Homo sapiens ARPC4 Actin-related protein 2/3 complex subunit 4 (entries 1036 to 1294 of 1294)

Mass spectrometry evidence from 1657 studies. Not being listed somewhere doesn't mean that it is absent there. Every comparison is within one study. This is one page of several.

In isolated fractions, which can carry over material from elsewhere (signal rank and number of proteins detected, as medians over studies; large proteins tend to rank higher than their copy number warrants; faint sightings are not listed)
- brain microvascular endothelial cells, extracellular vesicles (Homo sapiens with Escherichia coli)	#340 of 1200 (1 study)
- neuroblastoma xenograft, plasma membrane	#640 of 4300 (1 study)
- NGP cells, plasma membrane	#730 of 5500 (1 study)
- HaCaT cells, culture medium	#330 of 1100 (1 study)
- HEK293F cells, cytosol	#530 of 2900 (1 study)
- liver, low-speed pellet	#600 of 3600 (1 study)
- myotubes, culture medium	#500 of 2500 (1 study)
- MDA-MB-231 cells, membranes	#660 of 4300 (1 study)
- U2OS cells, mitochondria-enriched membranes	#630 of 3900 (1 study)
- pancreatic ductal adenocarcinoma cells, secretome	#570 of 3100 (1 study)
- cerebral cortex, microvessels	#800 of 6100 (1 study)
- HEK293 cells, chromatin	#710 of 4500 (1 study)
- keratinocytes, integrin adhesion complexes	#400 of 1500 (1 study)
- hippocampus, RIPA buffer extract	#680 of 4200 (1 study)
- adipocytes, culture medium	#420 of 1600 (1 study)
- PC-3 cells, membranes	#720 of 4600 (1 study)
- primary NK cells, extracellular vesicles	#440 of 1700 (1 study)
- aorta, heparin cation exchange peak	#460 of 1900 (1 study)
- iPSC-derived astrocytes, extracellular vesicles	#640 of 3600 (1 study)
- glioblastoma cells, mitochondria-associated membranes	#930 of 7500 (1 study)
- urine, extracellular vesicles	#440 of 1700 (3 studies, 300 to 520)
- PANC-1 cells, culture medium	#570 of 2800 (1 study)
- JEG-3 cells, extracellular vesicles (Homo sapiens with Zika virus)	#430 of 1600 (1 study)
- BJ fibroblasts, protein aggregates	#420 of 1500 (1 study)
- fetal cortex cerebroids, soluble ECM fraction	#590 of 2800 (1 study)
- LAPC-4 cells, extracellular vesicles	#840 of 5600 (1 study)
- DOK cells, migrasomes	#530 of 2300 (1 study)
- SH-SY5Y cells, extracellular neuromelanin-like granules	#480 of 1900 (1 study)
- SH-SY5Y cells, plasma membrane	#760 of 4600 (1 study)
- RKO cells, culture medium	#530 of 2200 (1 study)
- keratinocytes, culture medium	#460 of 1600 (1 study)
- KM12L4a cells, culture medium	#600 of 2700 (1 study)
- 16HBE14o- cells, microvesicles	#700 of 3800 (1 study)
- HBEC34-KT cells, culture medium	#810 of 5000 (1 study)
- SK-N-BE(2)-C cells, plasma membrane	#820 of 4900 (1 study)
- breast adipose tissue, extracellular vesicles	#560 of 2300 (1 study)
- SU-DHL-5 cells, chromatin	#690 of 3400 (1 study)
- glomerulus, cellular fraction	#570 of 2300 (1 study)
- HEK293 cells, Sarkosyl-soluble fraction	#700 of 3300 (1 study)
- HCT116 cells, nucleus	#790 of 4100 (2 studies, 570 to 1000)
- kidney organoids, extracellular matrix	#750 of 3500 (1 study)
- metastatic melanoma tissue, extracellular vesicles	#990 of 6000 (1 study)
- HAP1 cells, nucleus	#590 of 2100 (1 study)
- BxPC-3 cells, culture medium	#660 of 2600 (1 study)
- brain white matter, myelin	#890 of 4600 (1 study)
- kidney organoids, cellular fraction	#850 of 4100 (1 study)
- AC16 cells, extracellular vesicles	#600 of 2000 (1 study)
- iPSC-derived astrocytes, culture medium	#760 of 3100 (1 study)
- SiHa cells, cytoplasm	#620 of 2200 (1 study)
- 16HBE14o- cells, microvesicles (Homo sapiens with Mycobacteroides abscessus)	#910 of 4500 (1 study)
- iPSC-derived astrocytes, extracellular vesicles (Homo sapiens with JC polyomavirus)	#840 of 3600 (1 study)
- pancreatic cancer cell lines, culture medium	#900 of 4100 (1 study)
- hippocampus, lysis buffer extract	#920 of 4300 (1 study)
- lung cancer cell lines, culture medium	#910 of 4100 (1 study)
- K562 cells, NP-40-soluble fraction	#1000 of 5400 (1 study)
- NCCIT cells, membranes	#850 of 3400 (1 study)
- fetal cortex cerebroids, insoluble extracellular matrix fraction	#750 of 2500 (1 study)
- cancer-associated fibroblasts, culture medium	#970 of 4100 (1 study)
- cerebral cortex, synaptoneurosomes	#1100 of 5400 (1 study)
- angular gyrus, sarkosyl-insoluble fraction	#1300 of 7500 (1 study)
- colorectal cancer organoids, culture medium	#930 of 3700 (1 study)
- SK-N-AS cells, plasma membrane	#1000 of 4400 (1 study)
- IMR-5 cells, plasma membrane	#1000 of 4500 (1 study)
- iPSC-derived cortical neurons, insoluble fraction	#880 of 3200 (1 study)
- pancreatic cancer cell lines, nucleus	#830 of 2800 (1 study)
- HNSCC cell lines, culture medium	#880 of 3000 (1 study)
- colorectal cancer cell lines, culture medium	#1000 of 4100 (1 study)
- naive pluripotent stem cells, chromatin	#1200 of 5600 (1 study)
- HEK293 cells, cytosol	#960 of 3500 (1 study)
- myoblasts, membranes	#890 of 3000 (1 study)
- K562 cells, lysosomal insoluble fraction	#980 of 3600 (1 study)
- HEK293 cells, mitochondria	#1400 of 7000 (2 studies, 870 to 1900)
- liver, microsomes	#1000 of 3800 (1 study)
- HEK293F cells, microsomes	#1000 of 3500 (1 study)
- HEK293 cells, nucleoplasm	#1100 of 4000 (1 study)
- spinal cord, synaptoneurosomes	#1300 of 5500 (1 study)
- Huh7 cells, cytoplasm	#1400 of 5700 (1 study)
- fibroblasts, cytosol	#1700 of 6100 (1 study)
- fibroblasts, organelles (Homo sapiens with Murine respirovirus)	#1800 of 6700 (1 study)
- fibroblasts, cytosol (Homo sapiens with Murine respirovirus)	#1700 of 5900 (1 study)
- fibroblasts, organelles	#2000 of 6700 (1 study)

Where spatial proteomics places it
- cytoplasm	MRC-5 cells, fibroblasts, HCT116 cells
- actin cytoskeleton	U2OS cells, HEK293 cells
- cytosol	NCI-H727 cells, HFFF2 cells, SGBS adipocytes, SGBS preadipocytes, THP-1 cells

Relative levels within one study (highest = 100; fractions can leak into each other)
- cortical neurons 100, neural progenitor cells 54, induced pluripotent stem cells 48
- foreskin fibroblasts 100, embryoid bodies 41, induced pluripotent stem cells 39
- foreskin fibroblasts 100, embryoid bodies 49, embryonic stem cells 47
- foreskin fibroblasts 100, embryoid bodies 60, embryonic stem cells 47
- KOPN-8 cells cell surface 100, EBV B lymphoblastoid cells cell surface 89, BEL-1 cells cell surface 83, TOM-1 cells cell surface 71, down to BV-173 cells cell surface 32
- MM1 cells 100, SKM-1 cells 98, Mono-Mac-6 cells 91, MV4-11 cells 84, down to SET-2 cells 27
- RPMI-7951 cells 100, SH-4 cells 86, G-361 cells 80, SK-MEL-1 cells 75, down to A375 cells 46
- TALL-104 cells 100, COG-LL-394h cells 69, Kasumi-10 cells 58, CCRF-SB cells 58, down to HPB-ALL cells 23
- MDA-MB-453 cells extracellular vesicles 100, MDA-MB-231 cells extracellular vesicles 35, ZR-75 cells extracellular vesicles 29, MCF7 cells extracellular vesicles 14
- foreskin fibroblasts 100, 2102Ep cells 45, embryonic stem cells 37
- iPSC-derived endothelial cells 100, HUVEC 88, induced pluripotent stem cells 33
- fractions of trophectoderm stem cells: whole 100, extracellular vesicles 95, nanovesicles 24
- stromal vascular fraction 100, white adipose tissue 53, adipocytes 33
- RPE1 cells 100, U2OS cells 48, HCT116 cells 43, HEK293T cells 36
- SNU-387 cells 100, SNU-182 cells 55, Hep3B cells 45, PH5CH hepatocytes 41, down to PLC/PRF/5 cells 24
- SK-MEL-147 cells 100, MCF7 cells 90, NCI-H2030 cells 82, LPS141 cells 78, down to K562 cells 27
- MM.1S cells extracellular vesicles 100, U266 cells extracellular vesicles 42, H929 cells extracellular vesicles 39
- SW1990 cells 100, Panc 10.05 cells 54, HPAC cells 47, MIA PaCa-2 cells 45, down to PANC-1 cells 22
- U2OS cells 100, Jurkat cells 78, MCF7 cells 68, GAMG cells 65, down to K562 cells 21
- SNU-387 cells 100, SNU-182 cells 56, PH5CH-LTm cells 45, Hep3B cells 45, down to PLC/PRF/5 cells 24
- SK-OV-3 cells 100, KURAMOCHI cells 92, CaOV3 cells 75, ES-2 cells 66, down to A2780 cells 40
- NOMO-1 cells 100, MOLM-16 cells 87, K562 cells 44
- fractions of HEK293T cells: whole 100, microsomes 89, REEP5-positive ER membrane vesicles 33
- fractions of HEK293T cells: microsomes 100, whole 83, SEC61b-positive ER membrane vesicles 46
- fractions of MDA-MB-231 cells: large extracellular vesicles 100, blebbisomes 79, motile vesicles 76, small extracellular vesicles 29

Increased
- osteogenic induction for 14 days vs growth medium (day 0), mock control cells — human ASC/TERT1 adipose-derived mesenchymal stem cells carrying an empty vector — 1.5× (n=3)
- SARS-CoV infection vs mock, both vehicle-treated — primary normal human bronchial epithelial cells (NHBE) grown in culture — 1.6× (n=6)
- SARS-CoV-2 infection (24 h) vs mock — human Calu-3 cells — 1.3× (n=3)
- hESC-macrophage engraftment vs no macrophages, day 3 — engineered cardiac microtissues from human embryonic stem cell-derived cardiomyocytes and fibroblasts — 1.6× (n=7)
- day 70 vs day 0 of differentiation — human cerebral organoids derived from stem cells — 1.4× (n=4)
- day 120 vs day 0 of differentiation — human cerebral organoids derived from stem cells — 1.5× (n=4)
- subarachnoid hemorrhage vs control — cerebrospinal fluid from human patients — 2.2× (n=4)
- neurons vs neural progenitor cells — cortical neurons differentiated from human induced pluripotent stem cells vs neural progenitor cells differentiated from human induced pluripotent stem cells — 1.8× (n=6)
- cortical organoids (IDMA medium) vs undifferentiated iPSCs — 10-week cortical organoids differentiated from human induced pluripotent stem cells vs human induced pluripotent stem cells (UCLiOO017-A-1 line) — 4× (n=3)
- cortical organoids (BrainPhys medium) vs undifferentiated iPSCs — 10-week cortical organoids differentiated from human induced pluripotent stem cells vs human induced pluripotent stem cells (UCLiOO017-A-1 line) — 3× (n=3)
- 14 days of differentiation (PBS) vs undifferentiated — human neural stem cells differentiated in culture for 14 days vs human neural stem cells in culture — 1.5× (n=3)
- cerebral amyloid angiopathy vs non-demented controls (Braak 0-3) — frontal cortex tissue homogenates from human donors — 1.6× (n=5)
- Httex1 72Q vs Httex1 16Q — urea-soluble insoluble fraction of human HEK293 cells transfected with huntingtin exon 1 constructs — 3.5× (n=3)
- Httex1 72Q-GFP vs GFP alone — urea-soluble insoluble fraction of human HEK293 cells transfected with huntingtin exon 1 constructs — 3.3× (n=3)
- cysteine-free medium vs complete medium (24 h) — human HEK293T cells — 1.5× (n=4)
- MG132 vs DMSO in cysteine-free medium — human HEK293T cells — 3.6× (n=4)
- MLN4924 vs DMSO in cysteine-free medium — human HEK293T cells — 2.3× (n=4)
- 14 days on 3D PDMS scaffolds vs day 0 — CD34-positive hematopoietic stem cells from mobilized peripheral blood of healthy donors, expanded in vitro — 1.8× (n=4)
- induced hepatocytes vs iPSCs, both control — induced hepatocytes differentiated from human iPSCs in culture vs human induced pluripotent stem cells — 1.5× (n=5)
- Ngn2-induced neurons (18 days) vs hiPSCs — human hiPSC-derived Ngn2-induced neurons vs human hiPSCs — 2× (n=2)
- 9 days of differentiation vs undifferentiated iPSCs — human iPSC-derived NGN2-induced glial-free excitatory neurons (igNeurons) differentiated from iPSCs — 2× (n=3)
- day 40 neurons vs undifferentiated iPSCs — human iPSC-derived NGN2-induced glial-free excitatory neurons (igNeurons) differentiated from iPSCs — 2.2× (n=3)
- day 60 vs day 5 of maturation, wild type — human iPSC-derived cardiomyocytes — 1.7× (n=3)
- day 60 vs day 5 of maturation, cTnC D65A mutant — human iPSC-derived cardiomyocytes — 5.3× (n=3)
- iPSC-derived endothelial cells (day 21) vs undifferentiated iPSCs — human iPSC-derived endothelial cells vs human induced pluripotent stem cells — 2.7× (n=3)
- day 17 of differentiation vs day 0 — human induced pluripotent stem cells differentiated into keratinocytes in culture — 2.2× (n=5)
- day 10 of neuronal differentiation vs undifferentiated iPSCs — human KOLF2.1J iPSCs differentiated into neurons in culture — 2.2× (n=5)
- day 14 of neuronal differentiation vs undifferentiated iPSCs — human KOLF2.1J iPSCs differentiated into neurons in culture — 2.7× (n=5)
- day 21 of neuronal differentiation vs undifferentiated iPSCs — human KOLF2.1J iPSCs differentiated into neurons in culture — 2.5× (n=5)
- day 28 of neuronal differentiation vs undifferentiated iPSCs — human KOLF2.1J iPSCs differentiated into neurons in culture — 2.2× (n=5)
- day 17 of differentiation vs day 0 iPSCs — human Ff-I01 iPSCs differentiated into hepatocyte-like cells in 2D culture — 1.8× (n=2)
- day 21 of differentiation vs day 0 iPSCs — human Ff-I01 iPSCs differentiated into hepatocyte-like cells in 2D culture — 1.7× (n=3)
- diabetic kidney disease vs non-diseased kidney — formalin-fixed paraffin-embedded kidney explant tissue from humans — 1.7× (n=5)
- lymphocyte-rich hepatocellular carcinoma vs adjacent normal tissue — formalin-fixed paraffin-embedded liver tissue from patients with hepatocellular carcinoma — 1.5× (n=13)
- severe alcohol-related hepatitis vs healthy liver — RIPA-soluble protein fraction of human liver tissue — 1.9× (n=11)
- severe alcohol-related hepatitis vs healthy liver — RIPA-insoluble protein fraction of human liver tissue — 1.5× (n=11)
- day 15 of differentiation vs day 0, wild type — human LUHMES cells differentiated towards neurons in culture — 2.4× (n=3)
- CL1-5 cell line vs CL1-0 cell line — membrane proteins from human lung adenocarcinoma cell lines — 1.6× (n=3)
- palbociclib (7 days) vs DMSO, in serum-containing medium — human MDA-MB-231 breast cancer cells — 1.5× (n=2)
- palbociclib (7 days) vs DMSO, serum-free medium for the last 24 h — human MDA-MB-231 breast cancer cells — 1.4× (n=3)
- palbociclib (7 days) vs DMSO — serum-free culture medium of human MDA-MB-231 breast cancer cells — 1.8× (n=3)
- CPYPP (10 µM, 24 h) vs untreated — human MDA-MB-435 cells — 2.3× (n=2)
- formalin-fixed paraffin-embedded vs fresh frozen preservation — WHO grade I meningioma tumour tissue from patients — 2.6× (n=8)
- PMA (96 h) vs untreated — human MO3.13 oligodendroglial cell line — 1.9× (n=3)
- PAR2 agonist AC 264613 (100 µM, 3 h) vs untreated — neutrophil extracellular traps released by human blood neutrophils — 2.5× (n=3)
- pancreatoblastoma vs normal — formalin-fixed paraffin-embedded pancreas tissue from people — 1.9× (n=9)
- pancreatic ductal adenocarcinoma vs normal — formalin-fixed paraffin-embedded pancreas tissue from people — 2.4× (n=9)
- formic acid vs water resuspension of the pellet — proteinase K-resistant amyloid-enriched pellet from human RT4 bladder cancer cells — 3.2× (n=3)
- periodontitis vs periodontally healthy — whole saliva of adults aged 55-64 years — 2.5× (n=15)
- 2 days after wounding vs 1 day after wounding — full-thickness skin biopsies from leg wounds of healthy older adults — 1.6× (n=14)
- 7 days after wounding vs 1 day after wounding — full-thickness skin biopsies from leg wounds of healthy older adults — 1.6× (n=14)
- postoperative leakage vs no leakage, day 3 after surgery — postoperative abdominal drain fluid from patients after pancreatic surgery — 1.9× (n=14)
- Semliki Forest virus infection vs mock — human THP-1 cells — 1.5× (n=4)
- H2O2 (20 min) vs untreated — chromatin fraction of human U2OS cells — 1.7× (n=4)
- H2O2 (60 min) vs untreated — chromatin fraction of human U2OS cells — 1.7× (n=4)

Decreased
- dBET6-resistant vs parental — human A1847 ovarian cancer cells — 2.9× (n=4)
- thalidomide-degrader-resistant vs parental — human A1847 ovarian cancer cells — 2.1× (n=4)
- gemcitabine (20 nM, 24 h) vs untreated — human A375 melanoma cells — 1.5× (n=3)
- SARS-CoV-2 infection vs mock — primary human brain astrocytes cultured from healthy cortical tissue — 1.7× (n=3)
- HIV-1 and SARS-CoV-2 co-infection vs mock — primary human brain astrocytes cultured from healthy cortical tissue — 1.8× (n=3)
- EBV infection (2 days) vs uninfected — primary B cells isolated from human peripheral blood and cultured — 1.5× (n=3)
- EBV infection (4 days) vs uninfected — primary B cells isolated from human peripheral blood and cultured — 1.9× (n=3)
- EBV infection (7 days) vs uninfected — primary B cells isolated from human peripheral blood and cultured — 2× (n=3)
- EBV infection (14 days) vs uninfected — primary B cells isolated from human peripheral blood and cultured — 2.2× (n=3)
- EBV infection (28 days) vs uninfected — primary B cells isolated from human peripheral blood and cultured — 2.1× (n=3)
- adipogenic differentiation (14 days) vs undifferentiated — human bone marrow-derived mesenchymal stromal cells expanded in culture — 1.5× (n=5)
- 3D culture vs 2D culture — human C3A hepatocellular carcinoma cells — 1.6× (n=3)
- 30 days of differentiation vs undifferentiated stem cells — human neocortex-derived neuroepithelial stem cell cultures — 1.7× (n=3)
- 60 days of differentiation vs undifferentiated stem cells — human neocortex-derived neuroepithelial stem cell cultures — 1.6× (n=3)
- 90 days of differentiation vs undifferentiated stem cells — human neocortex-derived neuroepithelial stem cell cultures — 1.6× (n=3)
- rosiglitazone vs solvent control — adipocytes differentiated in culture from stromal vascular fraction cells of human subcutaneous adipose tissue — 1.6× (n=7)
- AAV5 triple transfection (72 h) vs mock transfection — human FreeStyle 293-F (HEK293) suspension cells — 1.8× (n=3)
- HCMV infection (72 h) vs mock, in wild-type cells — human HFF-1 foreskin fibroblasts — 1.7× (n=4)
- MERS-CoV infection (24 h) vs mock — human Huh7 hepatoma cells — 1.4× (n=3)
- iPSC 201B7 vs parental dermal fibroblasts — human induced pluripotent stem cells 201B7 vs human dermal fibroblasts HDF1388 in culture — 2.1× (n=3)
- ATP6V1E1 knockdown vs non-targeting control — lysosomes isolated by Lyso-IP from human K562 CRISPRi cells (total lysosomal extract) — 1.3× (n=3)
- hepatocellular carcinoma vs intrahepatic cholangiocarcinoma on normal liver — fresh-frozen tumour tissue from patients with liver or bile duct cancers — 2× (n=6)
- LNCaP prostate cancer cells vs benign RWPE-1 cells, both in MEM — human LNCaP prostate cancer cells vs human RWPE-1 benign prostate epithelial cells — 1.5× (n=3)
- 500 nM decitabine vs untreated — human SKOV3-IP1 ovarian cancer cells — 1.6× (n=3)
- leiomyosarcoma vs undifferentiated pleomorphic sarcoma — formalin-fixed paraffin-embedded soft tissue sarcoma tumours from patients — 2.1× (n=10)
- synovial sarcoma vs undifferentiated pleomorphic sarcoma — formalin-fixed paraffin-embedded soft tissue sarcoma tumours from patients — 2.2× (n=8)
- oxaliplatin vs untreated, both with OGT knockdown — human SW620 colorectal cancer cells — 1.5× (n=3)
- chronic vs acute stimulation at day 8 — in vitro stimulated primary human T cells — 1.9× (n=3)
- temozolomide for 6 days vs untreated — human U251 glioblastoma cells under continuous temozolomide treatment — 1.6× (n=5)
- U266 EVs vs MM.1s EVs — extracellular vesicles from human U266 multiple myeloma cells vs extracellular vesicles from human MM.1s multiple myeloma cells — 2.3× (n=3)
- reconditioning with whole blood vs decellularized — tissue-engineered human veins — 1.4× (n=15)

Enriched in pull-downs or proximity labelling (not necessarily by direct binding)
- HA-SARS-CoV-2 NSP3 macrodomain pull-down vs control pull-down — anti-HA pull-downs from human A549 cells expressing HA-tagged viral proteins — 5.2× (n=4)
- StcE E447D pull-down vs unenriched lysate — StcE E447D mucin pull-downs from human Capan-2 pancreatic cancer cell lysate vs human Capan-2 pancreatic cancer cell lysate — 61× (n=3)
- nanoparticle set A enrichment vs no nanoparticles — human cerebrospinal fluid peptides in the flow-through of mixed-mode anion exchange glycopeptide enrichment — 6.5× (n=2)
- nanoparticle set B enrichment vs no nanoparticles — human cerebrospinal fluid peptides in the flow-through of mixed-mode anion exchange glycopeptide enrichment — 4.3× (n=2)
- IL-12alpha co-IP vs empty vector, both UV-irradiated — co-immunoprecipitates from transfected human cells — 11× (n=3)
- IL-23alpha co-IP vs empty vector, both UV-irradiated — co-immunoprecipitates from transfected human cells — 20× (n=3)
- anti-Protrudin immunoprecipitation vs no-antibody control — immunoprecipitates from DSP-crosslinked human HCT116 cells — 2.9× (n=3)
- FLAG-BGRL pull-down vs empty vector — anti-FLAG pull-downs from human HCT116 cells — 2.1× (n=6)
- UTP4-GFP pull-down vs control — anti-GFP pull-downs from human HCT116 cells — 5.6× (n=3)
- nsp1-BioID2 pull-down vs BioID2-HA control pull-down — streptavidin pull-downs of biotinylated proteins from human HEK293 cells expressing BioID2 fusions — 7.6× (n=2)
- anti-GFP vs anti-IgG pull-down, cells expressing GFP — immunoprecipitates from human HEK293T cells — 4.1× (n=3)
- anti-GFP vs anti-IgG pull-down, cells expressing GFP-SPP — immunoprecipitates from human HEK293T cells — quantified only in anti-GFP, GFP-SPP (n=3)
- anti-GFP vs anti-IgG pull-down, cells expressing mRFP-Q74 and GFP — immunoprecipitates from human HEK293T cells — 2.3× (n=3)
- anti-GFP vs anti-IgG pull-down, cells expressing mRFP-Q74 and GFP-SPP — immunoprecipitates from human HEK293T cells — 2.4× (n=3)
- 3xFLAG-SidL-H571A pull-down vs 3xFLAG-GFP pull-down — anti-FLAG pull-downs from human HEK293T cells transfected with 3xFLAG-tagged constructs — quantified only in SidL-H571A bait (n=3)
- FLAG-BGRL pull-down vs empty vector — anti-FLAG pull-downs from human HKE3 cells — 2.8× (n=8)
- Coronin 1B-GFP pull-down vs GFP alone — GFP-Trap pull-downs from human dermal microvascular endothelial HMEC cells — quantified only in Coro1B-GFP (n=4)
- ArpC5-GFP pull-down vs GFP alone, not infected — anti-GFP pull-downs from hTERT-immortalized human umbilical vein endothelial cells — quantified only in ArpC5, uninfected (n=3, technical repeats)
- ArpC5-GFP pull-down vs GFP alone, infected with Neisseria meningitidis — anti-GFP pull-downs from hTERT-immortalized human umbilical vein endothelial cells — quantified only in ArpC5, infected (n=3, technical repeats)
- anti-AAK1 IP from wild-type vs AAK1 knockout cells — anti-AAK1 immunoprecipitates from human hTERT RPE1 cells — 5.8× (n=4)
- StcE E447D pull-down vs unenriched lysate — StcE E447D mucin pull-downs from human K562 leukemia cell lysate vs human K562 leukemia cell lysate — 33× (n=3)
- EVI1 IP vs IgG IP, in 4x PLASS control cells — anti-EVI1 immunoprecipitates from nuclear lysates of human MUTZ3 cells vs IgG control immunoprecipitates from nuclear lysates of human MUTZ3 cells — quantified only in EVI1 IP PLASS (n=3)
- EVI1 IP vs IgG IP, in 4x PLDLS cells — anti-EVI1 immunoprecipitates from nuclear lysates of human MUTZ3 cells vs IgG control immunoprecipitates from nuclear lysates of human MUTZ3 cells — quantified only in EVI1 IP PLDLS (n=3)
- StcE E447D pull-down vs unenriched lysate — StcE E447D mucin pull-downs from human OVCAR-3 ovarian cancer cell lysate vs human OVCAR-3 ovarian cancer cell lysate — 84× (n=3)
- StcE E447D pull-down vs unenriched lysate — StcE E447D mucin pull-downs from human SK-BR-3 breast cancer cell lysate vs human SK-BR-3 breast cancer cell lysate — 100× (n=3)
- TurboID-TAp53β pull-down vs TurboID alone — streptavidin pull-downs from human U2OS Flp-In T-REx cells expressing TurboID fusions, induced with tetracycline for 24 h — quantified only in TAp53β (n=3)
- surface-biotinylated capture vs control capture, hypoxia — streptavidin pull-downs from human U87MG glioma cells — 4× (n=3)
- endocytosed biotinylated capture vs control capture, hypoxia — streptavidin pull-downs from human U87MG glioma cells — 5× (n=3)

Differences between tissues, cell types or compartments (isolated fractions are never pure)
- embryonal carcinoma cells vs foreskin fibroblasts — Homo sapiens — 2.1× lower (n=3)
- primary adipocytes vs stromal vascular fraction — Homo sapiens — 3× lower (n=7)
- EV-rich SEC fraction vs bulk protein SEC fraction — Homo sapiens ascites — 4.4× higher (n=12)
- immune-enriched vs tumor-enriched cellular neighborhood — archival FFPE triple-negative breast cancer tissue, laser-microdissected cellular neighborhoods — 2.2× higher (n=4)
- cancer-associated fibroblasts vs cancer cell lines — Homo sapiens — 2.2× higher (n=3)
- P2 subpopulation vs unfractionated bulk sEVs — Homo sapiens cardiac progenitor cells extracellular vesicles — 1.8× lower (n=4)
- nucleus vs cytosol, resting cells — Homo sapiens CD4+ T cells — 2.7× lower (n=3)
- membrane/organelle fraction vs cytosol, resting cells — Homo sapiens CD4+ T cells — 3.1× lower (n=3)
- nucleus vs cytoplasm in mock-infected cells — Homo sapiens cultured cells — 2.6× higher (n=4)
- embryonic stem cells vs foreskin fibroblasts — Homo sapiens — 2.7× lower (n=3)
- fibroblastic foci vs IPF alveoli — laser-capture microdissected formalin-fixed lung tissue from humans — 1.5× lower (n=12)
- fibroblasts vs iPSCs — Homo sapiens — 2.5× higher (n=3)
- foreskin fibroblasts vs H9 embryonic stem cells — Homo sapiens — 2.1× higher (n=3)
- foreskin fibroblasts vs HS980 embryonic stem cells — Homo sapiens — 2.1× higher (n=3)
- nuclear vs cytoplasmic fraction, mock-infected — Homo sapiens foreskin fibroblasts — 3× higher (n=3)
- plasma membrane vs crude membrane in hCMEC/D3 cells — Homo sapiens hCMEC/D3 cells — 1.6× higher (n=3)
- hepatic stellate cells vs hepatocytes — Homo sapiens — 2.4× higher (n=3)
- HLE cells vs PH5CH hepatocytes — Homo sapiens — 1.6× lower (n=3)
- Huh-7 Lunet hepatoma cells vs HEK293 cells — Homo sapiens — 1.6× higher (n=4)
- HUVECs vs iPSCs — Homo sapiens — 2.4× higher (n=3)
- 30,000 g pellet vs 10,000 g pellet — extracellular vesicles from conditioned medium of human Jurkat cells — 2.2× higher (n=3)
- 100,000 g pellet vs 10,000 g pellet — extracellular vesicles from conditioned medium of human Jurkat cells — 4.3× higher (n=3)
- KURAMOCHI vs OVSAHO cells — Homo sapiens — 1.8× higher (n=6)
- MCF-7 vs HEK293 cells — Homo sapiens — 1.7× higher (n=3)
- MDA-MB-231 exosomes vs MCF7 exosomes — Homo sapiens extracellular vesicles — 2.6× higher (n=4)
- MoVes vs small EVs — extracellular vesicles from human MDA-MB-231 breast cancer cells — 2.7× higher (n=3)
- MDA-MB-453 exosomes vs MCF7 exosomes — Homo sapiens extracellular vesicles — 7.1× higher (n=4)
- extracellular vesicle fraction vs soluble factor fraction — serum-free conditioned medium of human MRC5 lung fibroblasts — 9× lower (n=5)
- stroma vs tumor epithelium — Homo sapiens — 1.6× higher (n=15)
- large EVs vs small EVs, both from non-demented controls — Homo sapiens prefrontal cortex — 3.8× lower (n=3, technical repeats)
- RKO cells vs iPSCs — Homo sapiens — 1.5× higher (n=3)
- extruded nanovesicles vs whole cell lysate — Homo sapiens trophectoderm stem cells — 4.7× lower (n=5)
- whole adipose tissue vs stromal vascular fraction — Homo sapiens — 1.8× lower (n=7)

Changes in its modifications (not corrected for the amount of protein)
- T2 phosphorylation (P59998): 10% serum (10 min) vs untreated — human ML-1 cells — 29× higher (n=4)
- T4 phosphorylation (P59998): 10% serum (10 min) vs untreated — human BT-474 cells — 15× lower (n=4)
- T4 phosphorylation (P59998): 10% serum (10 min) vs untreated — human DLD-1 cells — 13× lower (n=4)